## Cytosolic endo-beta-N-acetylglucosaminidase (ENGASE) in Gallus gallus

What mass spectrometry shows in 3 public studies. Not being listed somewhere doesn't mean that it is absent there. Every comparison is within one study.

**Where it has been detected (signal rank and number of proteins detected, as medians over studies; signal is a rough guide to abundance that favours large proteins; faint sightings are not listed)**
liver; no. 2700 of 5300 (1 study)
bursa of Fabricius (Gallus gallus with Reticuloendotheliosis virus); no. 3700 of 5600 (1 study)

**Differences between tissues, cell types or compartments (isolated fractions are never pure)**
Gallus gallus embryo cells; migrasomes (collagen) vs cell body: 1.8-fold lower (n=3)
Gallus gallus embryo cells; migrasomes (trypsin) vs cell body: 2.1-fold lower (n=2)